# Equus caballus Proteasome subunit beta (PSMB9)

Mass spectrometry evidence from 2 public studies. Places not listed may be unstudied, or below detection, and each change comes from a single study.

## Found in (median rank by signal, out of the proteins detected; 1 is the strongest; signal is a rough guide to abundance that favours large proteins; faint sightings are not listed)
* common digital extensor tendon | no. 1900 of 3800 (1 study)
* superficial digital flexor tendon | no. 2100 of 4600 (1 study)
* deep digital flexor tendon | no. 2000 of 3900 (1 study)
* right atrium | no. 1800 of 3000 (1 study)
* left atrium | no. 1900 of 3100 (1 study)